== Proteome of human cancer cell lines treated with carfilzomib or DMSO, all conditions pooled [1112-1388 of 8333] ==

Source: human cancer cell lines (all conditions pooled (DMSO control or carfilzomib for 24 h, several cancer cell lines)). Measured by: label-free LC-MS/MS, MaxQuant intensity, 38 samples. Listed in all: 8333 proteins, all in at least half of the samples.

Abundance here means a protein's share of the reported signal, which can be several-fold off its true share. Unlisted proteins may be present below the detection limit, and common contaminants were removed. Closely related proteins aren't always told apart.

Spermatid perinuclear RNA-binding protein (STRBP): 0.016%; Calponin-2 (CNN2): 0.016%; Dystonin (DST): 0.016%; Pyridoxal kinase (PDXK): 0.016%; Mitochondrial import receptor subunit TOM22 homolog (TOMM22): 0.016%; Multifunctional procollagen lysine hydroxylase and glycosyltransferase LH3 (PLOD3): 0.016%; Protein disulfide-isomerase TMX3 (TMX3): 0.016%; Zinc phosphodiesterase ELAC protein 2 (ELAC2): 0.016%.
Uridine 5'-monophosphate synthase (UMPS): 0.016%; Cell division cycle and apoptosis regulator protein 1 (CCAR1): 0.016%; Cysteine and glycine-rich protein 1 (CSRP1): 0.016%; Unconventional myosin-VI (MYO6): 0.016%; E3 ubiquitin-protein ligase UBR5 (UBR5): 0.016%; Sec1 family domain-containing protein 1 (SCFD1): 0.016%; AP-2 complex subunit mu (AP2M1): 0.016%; SRSF protein kinase 1 (SRPK1): 0.016%.
Myosin-10 (MYH10): 0.016%; Testis-expressed protein 10 (TEX10): 0.016%; Prolyl endopeptidase (PREP): 0.016%; Ribonucleoside-diphosphate reductase subunit M2 (RRM2): 0.016%; Rho GTPase-activating protein 1 (ARHGAP1): 0.015%; ATP-dependent RNA helicase DDX24 (DDX24): 0.015%; DNA topoisomerase 2-beta (TOP2B): 0.015%; ADP-sugar pyrophosphatase (NUDT5): 0.015%.
Nucleolar pre-ribosomal-associated protein 1 (URB1): 0.015%; COP9 signalosome complex subunit 2 (COPS2): 0.015%; Alpha-soluble NSF attachment protein (NAPA): 0.015%; Elongin-B (ELOB): 0.015%; Nucleolar protein 6 (NOL6): 0.015%; Ribosomal RNA processing protein 1 homolog B (RRP1B): 0.015%; Synaptic vesicle membrane protein VAT-1 homolog (VAT1): 0.015%; UBX domain-containing protein 1 (UBXN1): 0.015%.
DNA-directed RNA polymerases I, II, and III subunit RPABC3 (POLR2H): 0.015%; Monocarboxylate transporter 4 (SLC16A3): 0.015%; Exosome complex component 10 (EXOSC10): 0.015%; Ephrin type-A receptor 2 (EPHA2): 0.015%; FAST kinase domain-containing protein 4 (TBRG4): 0.015%; Ribosomal RNA processing protein 1 homolog A (RRP1): 0.015%; Malignant T-cell-amplified sequence 1 (MCTS1): 0.015%; Thymidylate kinase (DTYMK): 0.015%.
LIM domain and actin-binding protein 1 (LIMA1): 0.015%; SWI/SNF-related matrix-associated actin-dependent regulator of chromatin subfamily A member 4 (SMARCA4): 0.015%; Sister chromatid cohesion protein PDS5 homolog A (PDS5A): 0.015%; Lanosterol synthase (LSS): 0.015%; Hexokinase-2 (HK2): 0.015%; DNA mismatch repair protein Msh2 (MSH2): 0.015%; Deoxynucleoside triphosphate triphosphohydrolase SAMHD1 (SAMHD1): 0.015%; 3-hydroxyisobutyryl-CoA hydrolase, mitochondrial (HIBCH): 0.015%.
Xaa-Pro dipeptidase (PEPD): 0.015%; DnaJ homolog subfamily C member 14 (H0YHG0): 0.015%; Tubulin alpha-1A chain (TUBA1A): 0.015%; ADP-ribosylation factor-like protein 1 (ARL1): 0.015%; Hexokinase-1 (HK1): 0.015%; Ribosome biogenesis protein BOP1 (BOP1): 0.015%; Protein Niban 2 (NIBAN2): 0.015%; Lipopolysaccharide-responsive and beige-like anchor protein (LRBA): 0.015%.
Intercellular adhesion molecule 1 (ICAM1): 0.015%; NADH-cytochrome b5 reductase 1 (CYB5R1): 0.015%; Nucleolar complex protein 4 homolog (NOC4L): 0.015%; Symplekin (SYMPK): 0.015%; Tumor protein D52 (H0YC42): 0.015%; Phosphopentomutase (PGM2): 0.015%; Ceramide synthase 2 (CERS2): 0.015%; Pyrroline-5-carboxylate reductase 2 (PYCR2): 0.015%.
26S proteasome non-ATPase regulatory subunit 5 (PSMD5): 0.015%; Cytochrome c oxidase subunit 7A2, mitochondrial (COX7A2): 0.015%; Gem-associated protein 4 (GEMIN4): 0.015%; Aminoacyl tRNA synthase complex-interacting multifunctional protein 2 (AIMP2): 0.015%; Importin subunit alpha-7 (KPNA6): 0.015%; Serpin B6 (SERPINB6): 0.015%; AP-1 complex subunit beta-1 (AP1B1): 0.015%; Acetyl-CoA acetyltransferase, cytosolic (ACAT2): 0.015%.
Protein NipSnap homolog 1 (NIPSNAP1): 0.015%; Cyclin-dependent kinase 12 (CDK12): 0.015%; Endoplasmic reticulum-Golgi intermediate compartment protein 1 (ERGIC1): 0.015%; Peptidyl-prolyl cis-trans isomerase D (PPID): 0.015%; Ubiquilin-4 (UBQLN4): 0.015%; Translocating chain-associated membrane protein 1 (TRAM1): 0.015%; Twinfilin-2 (TWF2): 0.015%; Transcription factor p65 (RELA): 0.015%.
NADH dehydrogenase [ubiquinone] 1 beta subcomplex subunit 10 (NDUFB10): 0.015%; Double-strand break repair protein MRE11 (MRE11): 0.015%; Tripeptidyl-peptidase 1 (TPP1): 0.015%; Succinate--CoA ligase [ADP-forming] subunit beta, mitochondrial (SUCLA2): 0.014%; Tubulin beta-8 chain (TUBB8/TUBB8B): 0.014%; Nardilysin (NRDC): 0.014%; Protein SEC13 homolog (SEC13): 0.014%; Exosome complex exonuclease RRP44 (DIS3): 0.014%.
Pleiotropic regulator 1 (PLRG1): 0.014%; Histone acetyltransferase type B catalytic subunit (HAT1): 0.014%; Antigen peptide transporter 2 (TAP2): 0.014%; Cytochrome c oxidase subunit 6C (COX6C): 0.014%; Biliverdin reductase A (BLVRA): 0.014%; Early endosome antigen 1 (EEA1): 0.014%; Growth hormone-inducible transmembrane protein (GHITM): 0.014%; Prenylcysteine oxidase 1 (PCYOX1): 0.014%.
U4/U6 small nuclear ribonucleoprotein Prp4 (PRPF4): 0.014%; COP9 signalosome complex subunit 4 (COPS4): 0.014%; CDGSH iron-sulfur domain-containing protein 2 (CISD2): 0.014%; Clustered mitochondria homolog (CLUH): 0.014%; Cleavage and polyadenylation specificity factor subunit 3 (CPSF3): 0.014%; Monocarboxylate transporter 1 (SLC16A1): 0.014%; U3 small nucleolar RNA-associated protein 14 homolog A (UTP14A): 0.014%; Polymerase delta-interacting protein 2 (POLDIP2): 0.014%.
DNA dC->dU-editing enzyme APOBEC-3B (APOBEC3B): 0.014%; Ras-related protein Rab-21 (RAB21): 0.014%; Condensin complex subunit 3 (NCAPG): 0.014%; Sigma non-opioid intracellular receptor 1 (SIGMAR1): 0.014%; Protein SGT1 homolog (SUGT1): 0.014%; Lipid droplet-regulating VLDL assembly factor AUP1 (AUP1): 0.014%; NudC domain-containing protein 1 (NUDCD1): 0.014%; Zinc finger CCCH-type antiviral protein 1 (ZC3HAV1): 0.014%.
SWI/SNF complex subunit SMARCC1 (SMARCC1): 0.014%; Nucleolar complex protein 3 homolog (NOC3L): 0.014%; U4/U6 small nuclear ribonucleoprotein Prp3 (PRPF3): 0.014%; LRP chaperone MESD (MESD): 0.014%; Heme oxygenase 2 (HMOX2): 0.014%; Splicing factor 3B subunit 4 (SF3B4): 0.014%; Ataxin-2-like protein (ATXN2L): 0.014%; Neutral cholesterol ester hydrolase 1 (NCEH1): 0.014%.
General transcription factor 3C polypeptide 1 (GTF3C1): 0.014%; Ribosome biogenesis protein BMS1 homolog (BMS1): 0.014%; DnaJ homolog subfamily C member 13 (DNAJC13): 0.014%; Eukaryotic translation initiation factor 1A, X-chromosomal (EIF1AX): 0.014%; Zona occludens protein 1 (TJP1): 0.014%; 2',3'-cyclic-nucleotide 3'-phosphodiesterase (CNP): 0.014%; Transmembrane 9 superfamily member 2 (TM9SF2): 0.014%; Peptidyl-prolyl cis-trans isomerase FKBP1A (FKBP1A): 0.014%.
ER lumen protein-retaining receptor 1 (KDELR1/KDELR2): 0.014%; Phosphatidylinositol transfer protein beta isoform (PITPNB): 0.014%; SUMO-activating enzyme subunit 1 (SAE1): 0.014%; Titin (TTN): 0.014%; Ubiquitin carboxyl-terminal hydrolase 39 (USP39): 0.014%; Ubiquitin-like modifier-activating enzyme 6 (UBA6): 0.014%; Serine/threonine-protein kinase PRP4 homolog (PRP4K): 0.014%; ATP-dependent clpX-like chaperone, mitochondrial (CLPX): 0.014%.
Ribosomal biogenesis protein LAS1L (LAS1L): 0.014%; Caveolin-1 (CAV1): 0.014%; von Willebrand factor A domain-containing protein 8 (VWA8): 0.014%; SAFB-like transcription modulator (SLTM): 0.014%; Tubulin-folding cofactor B (TBCB): 0.013%; Proteasome activator complex subunit 4 (PSME4): 0.013%; CDK5 regulatory subunit-associated protein 3 (CDK5RAP3): 0.013%; Large ribosomal subunit protein mL43 (MRPL43): 0.013%.
Histone-arginine methyltransferase CARM1 (CARM1): 0.013%; Proteasomal ubiquitin receptor ADRM1 (ADRM1): 0.013%; Nucleobindin-1 (NUCB1): 0.013%; Beta-catenin-like protein 1 (CTNNBL1): 0.013%; Ubiquitin-conjugating enzyme E2 L3 (UBE2L3): 0.013%; Paraspeckle component 1 (PSPC1): 0.013%; Lysine-specific histone demethylase 1A (KDM1A): 0.013%; Thymidine phosphorylase (TYMP): 0.013%.
Apolipoprotein L2 (APOL2): 0.013%; C-Jun-amino-terminal kinase-interacting protein 4 (SPAG9): 0.013%; N-alpha-acetyltransferase 10 (NAA10): 0.013%; PH-interacting protein (PHIP): 0.013%; ATP-dependent RNA helicase DHX29 (DHX29): 0.013%; Lysosomal acid glucosylceramidase (GBA1): 0.013%; UDP-N-acetylglucosamine--peptide N-acetylglucosaminyltransferase 110 kDa subunit (OGT): 0.013%; Golgi resident protein GCP60 (ACBD3): 0.013%.
RNA-binding protein RO60 (RO60): 0.013%; Elongator complex protein 1 (ELP1): 0.013%; Neurofilament medium polypeptide (NEFM): 0.013%, detected in 36 of 38; WD40 repeat-containing protein SMU1 (SMU1): 0.013%; Dual specificity mitogen-activated protein kinase kinase 2 (MAP2K2): 0.013%; Small nuclear ribonucleoprotein G (SNRPG/SNRPGP15): 0.013%; Cold-inducible RNA-binding protein (CIRBP): 0.013%; Myotrophin (MTPN): 0.013%.
Phosphoserine phosphatase (PSPH): 0.013%; Erlin-2 (ERLIN2): 0.013%; LIM and SH3 domain protein 1 (LASP1): 0.013%; NADPH:adrenodoxin oxidoreductase, mitochondrial (FDXR): 0.013%; 17S U2 SnRNP complex component HTATSF1 (HTATSF1): 0.013%; Ribosomal protein uL30-like (RPL7L1): 0.013%; Luc7-like protein 3 (LUC7L3): 0.013%; Glycogen [starch] synthase, muscle (GYS1): 0.013%.
Cleavage stimulation factor subunit 1 (CSTF1): 0.013%; STE20-like serine/threonine-protein kinase (SLK): 0.013%; Actin-like protein 6A (ACTL6A): 0.013%; Activating signal cointegrator 1 complex subunit 3 (ASCC3): 0.013%; Tubulin alpha chain-like 3 (TUBAL3): 0.013%; Glyoxalase domain-containing protein 4 (GLOD4): 0.013%; Ras GTPase-activating-like protein IQGAP2 (IQGAP2): 0.013%; ATP-dependent DNA/RNA helicase DHX36 (DHX36): 0.013%.
Cullin-3 (CUL3): 0.013%; Far upstream element-binding protein 3 (FUBP3): 0.013%; Nicotinate phosphoribosyltransferase (NAPRT): 0.013%; Thimet oligopeptidase (THOP1): 0.013%; Casein kinase II subunit alpha' (CSNK2A2): 0.013%; Integrin alpha-3 (ITGA3): 0.013%, detected in 37 of 38; Protein RER1 (RER1): 0.013%; Mitochondrial glutamate carrier 1 (SLC25A22): 0.013%.
NEDD8-activating enzyme E1 regulatory subunit (NAE1): 0.013%; Leucyl-cystinyl aminopeptidase (LNPEP): 0.013%; Glycerol-3-phosphate acyltransferase 1, mitochondrial (GPAM): 0.013%; Mitochondrial disaggregase (CLPB): 0.013%; Sequestosome-1 (SQSTM1): 0.013%; Serine/threonine-protein kinase 26 (STK26): 0.013%; Palmitoyl-protein thioesterase ABHD10, mitochondrial (ABHD10): 0.013%; Nesprin-1 (SYNE1): 0.013%.
Protein TFG (TFG): 0.013%; Cleavage stimulation factor subunit 3 (CSTF3): 0.013%; Cytochrome b-c1 complex subunit 7 (UQCRB): 0.013%; Pseudouridylate synthase 7 homolog (PUS7): 0.013%; Cytoplasmic dynein 1 intermediate chain 2 (DYNC1I2): 0.013%; Beta-hexosaminidase subunit alpha (HEXA): 0.013%; Parafibromin (CDC73): 0.013%; Glyoxylate reductase/hydroxypyruvate reductase (GRHPR): 0.013%.
ADP-dependent glucokinase (ADPGK): 0.013%; Translin-associated protein X (TSNAX): 0.013%; SNW domain-containing protein 1 (SNW1): 0.013%; Tubulin beta-3 chain (TUBB3): 0.013%; Gamma-glutamyl hydrolase (GGH): 0.013%; Tyrosine--tRNA ligase, mitochondrial (YARS2): 0.013%; Delta(24)-sterol reductase (DHCR24): 0.013%; Ribonucleoside-diphosphate reductase large subunit (RRM1): 0.013%.
EF-hand domain-containing protein D2 (EFHD2): 0.013%; Large ribosomal subunit protein uL1m (MRPL1): 0.012%; Drebrin-like protein (DBNL): 0.012%; Nuclear pore complex protein Nup85 (NUP85): 0.012%; Elongation factor 1-alpha 2 (EEF1A2): 0.012%; Sepiapterin reductase (SPR): 0.012%; Sorting nexin-1 (SNX1): 0.012%; V-type proton ATPase subunit B, brain isoform (ATP6V1B2): 0.012%.
Nucleolar transcription factor 1 (UBTF): 0.012%; Serine/threonine-protein phosphatase 6 catalytic subunit (PPP6C): 0.012%; Probable ATP-dependent RNA helicase DDX47 (DDX47): 0.012%; GTP:AMP phosphotransferase AK3, mitochondrial (AK3): 0.012%; 6-phosphogluconolactonase (PGLS): 0.012%; Guanine nucleotide-binding protein G(I)/G(S)/G(T) subunit beta-1 (GNB1): 0.012%; Microtubule-associated protein 1B (MAP1B): 0.012%; Nuclear factor NF-kappa-B p100 subunit (NFKB2): 0.012%.
Transport and Golgi organization protein 1 homolog (MIA3): 0.012%; Nucleolar protein 11 (NOL11): 0.012%; COP9 signalosome complex subunit 3 (COPS3): 0.012%; Phosphomevalonate kinase (PMVK): 0.012%; U3 small nucleolar RNA-associated protein 15 homolog (UTP15): 0.012%; Zinc finger RNA-binding protein (ZFR): 0.012%; Periplakin (PPL): 0.012%; Tapasin (TAPBP): 0.012%.
Transformer-2 protein homolog beta (TRA2B): 0.012%; Antigen peptide transporter 1 (TAP1): 0.012%; Tudor domain-containing protein 15 (TDRD15): 0.012%; Bleomycin hydrolase (BLMH): 0.012%; Alpha-taxilin (TXLNA): 0.012%; Torsin-1A-interacting protein 1 (TOR1AIP1): 0.012%; Protein O-GlcNAcase (OGA): 0.012%; WD repeat-containing protein 75 (WDR75): 0.012%.
Nestin (NES): 0.012%; Adenylosuccinate lyase (ADSL): 0.012%; Chitinase domain-containing protein 1 (CHID1): 0.012%; Actin-related protein 2/3 complex subunit 3 (ARPC3): 0.012%; Ribosome maturation protein SBDS (SBDS): 0.012%; Large ribosomal subunit protein mL38 (MRPL38): 0.012%; Argininosuccinate synthase (ASS1): 0.012%; Large ribosomal subunit protein mL39 (MRPL39): 0.012%.
Vacuolar protein sorting-associated protein 29 (VPS29): 0.012%; Tropomodulin-3 (TMOD3): 0.012%; Cleavage and polyadenylation specificity factor subunit 7 (CPSF7): 0.012%; Marginal zone B- and B1-cell-specific protein (MZB1): 0.012%, detected in 35 of 38; 5-hydroxymethyl-dUMP N-hydrolase (DNPH1): 0.012%; Pre-mRNA-splicing factor SYF1 (XAB2): 0.012%; RNA helicase aquarius (AQR): 0.012%; Protein-L-isoaspartate(D-aspartate) O-methyltransferase (PCMT1): 0.012%.
RNA 2'-O-methyltransferase FBLL1 (FBLL1): 0.012%; Vacuolar protein sorting-associated protein 4B (VPS4B): 0.012%; Large ribosomal subunit protein eL39 (RPL39/RPL39P5): 0.012%; RNA-binding protein with serine-rich domain 1 (RNPS1): 0.012%; Transformation/transcription domain associated protein (TRRAP): 0.012%; Mitochondrial inner membrane protein OXA1L (OXA1L): 0.012%; Methionine adenosyltransferase 2 subunit beta (MAT2B): 0.012%; Apoptosis regulator BAX (BAX): 0.012%.
Heterogeneous nuclear ribonucleoprotein H2 (HNRNPH2): 0.012%; Aspartyl/asparaginyl beta-hydroxylase (ASPH): 0.012%; Vacuolar protein sorting-associated protein 26A (VPS26A): 0.012%; ATP-dependent RNA helicase DDX54 (DDX54): 0.012%; Prefoldin subunit 2 (PFDN2): 0.012%.